Xenopus laevis dna2 (DNA replication ATP-dependent helicase/nuclease DNA2)

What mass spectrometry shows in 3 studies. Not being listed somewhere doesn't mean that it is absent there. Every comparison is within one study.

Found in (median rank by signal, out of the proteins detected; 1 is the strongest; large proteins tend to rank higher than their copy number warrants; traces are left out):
- oocytes [no. 2200 of 5100 (1 study)]

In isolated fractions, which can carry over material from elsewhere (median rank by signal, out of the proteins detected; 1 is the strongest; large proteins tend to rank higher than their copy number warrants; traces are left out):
- egg extract, chromatin [no. 360 of 1200 (1 study)]

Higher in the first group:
- sperm chromatin re-isolated from Xenopus laevis egg extract; UV-C irradiated DNA vs untreated DNA: 4.2-fold (n=4)

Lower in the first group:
- chromatin-bound proteins from sperm chromatin incubated in Xenopus laevis egg extract; Polk depletion vs mock depletion, on UV-C treated sperm chromatin: 1.9-fold (n=4)